# Plasmodium falciparum PF3D7_0413500 (Serine/threonine-protein phosphatase PGAM5, mitochondrial)

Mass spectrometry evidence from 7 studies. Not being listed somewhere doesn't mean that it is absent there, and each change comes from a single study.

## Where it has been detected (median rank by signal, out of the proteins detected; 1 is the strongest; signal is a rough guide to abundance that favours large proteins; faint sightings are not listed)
- gametocytes; no. 620 of 4300 (1 study)
- cultured cells (Plasmodium falciparum with Homo sapiens); no. 640 of 2500 (1 study)
- cultured cells; no. 810 of 3800 (2 studies, 730 to 890)
- stage V gametocytes; no. 780 of 2300 (1 study)
- asexual blood stage (Plasmodium falciparum with Homo sapiens); no. 1900 of 5900 (1 study)

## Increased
- Plasmodium falciparum gametocytes in cultured human red blood cells | GD1 knockout vs wild type, day 5 | 1.7× (n=5)

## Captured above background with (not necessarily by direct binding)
- streptavidin pull-downs from Plasmodium falciparum NF54 gametocytes | Md1-TurboID with biotin vs untagged wild type | quantified only in Md1-TurboID +biotin (n=3)
- streptavidin pull-downs from schizont-stage Plasmodium falciparum NF54 parasites cultured in human erythrocytes | PfSAMS-GFP-BirA pull-down vs wild-type NF54 control pull-down | quantified only in PfSAMS BioID (n=3)